== Staphylococcus aureus SAOUHSC_01332 – CAP domain-containing protein [Q2FYU2] ==

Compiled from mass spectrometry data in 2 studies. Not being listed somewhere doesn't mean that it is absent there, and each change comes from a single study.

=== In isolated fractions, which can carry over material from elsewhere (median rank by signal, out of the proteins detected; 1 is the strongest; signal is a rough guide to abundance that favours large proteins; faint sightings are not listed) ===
• cultured cells, cell surface — #76 of 750 (1 study)
• cultured cells, culture medium — #220 of 800 (1 study)

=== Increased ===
• monensin-resistant mutant 3 vs susceptible parent strain [Staphylococcus aureus USA300 JE2 strains grown in Mueller-Hinton broth]: 1.5× (n=2)
• monensin-resistant mutant 4 vs susceptible parent strain [Staphylococcus aureus USA300 JE2 strains grown in Mueller-Hinton broth]: 1.4× (n=2)